Mitochondrial F1F0 ATP synthase associated 31.2 kDa protein (ASA4), Chlamydomonas reinhardtii

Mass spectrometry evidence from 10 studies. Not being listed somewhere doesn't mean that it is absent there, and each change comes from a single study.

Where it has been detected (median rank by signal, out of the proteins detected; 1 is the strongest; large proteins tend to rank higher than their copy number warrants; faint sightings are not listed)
* cultured cells; rank 230 of 1900 (9 studies, middle half 160 to 260)

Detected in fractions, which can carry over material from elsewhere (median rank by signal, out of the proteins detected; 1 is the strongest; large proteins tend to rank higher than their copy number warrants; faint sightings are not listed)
* cultured cells, mitochondria; rank 27 of 600 (1 study)
* chloroplasts, thylakoid membranes; rank 74 of 380 (1 study)
* chloroplasts, low-density membrane; rank 61 of 210 (1 study)

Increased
* high light for 24 h vs normal light — Chlamydomonas reinhardtii cells grown photoautotrophically in TP medium (strains CC-124, CC-125 and CC-4375 IFT46::YFP) — 1.9x (n=12)